Title: LSM7 (Sm domain-containing protein), Cavia porcellus

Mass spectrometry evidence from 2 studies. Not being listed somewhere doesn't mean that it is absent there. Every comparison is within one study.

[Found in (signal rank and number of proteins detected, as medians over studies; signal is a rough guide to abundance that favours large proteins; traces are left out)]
• retina  no. 2300 of 6600 (1 study)
• sclera  no. 3700 of 6100 (1 study)
• choroid  no. 4700 of 6700 (1 study)

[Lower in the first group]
• aortic constriction plus isoproterenol heart failure vs sham control [left ventricle free wall of guinea pig hearts]: 1.3× (n=4)